# Cavia porcellus VPS35 (Vacuolar protein sorting-associated protein 35) [A0A286XSU9]

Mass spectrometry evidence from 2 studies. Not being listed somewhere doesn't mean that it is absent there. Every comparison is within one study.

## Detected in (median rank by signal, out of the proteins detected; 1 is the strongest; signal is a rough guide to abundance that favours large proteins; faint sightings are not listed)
sclera — no. 280 of 6100 (1 study)
retina — no. 300 of 6600 (1 study)
choroid — no. 320 of 6700 (1 study)
cochlea — no. 220 of 1300 (1 study)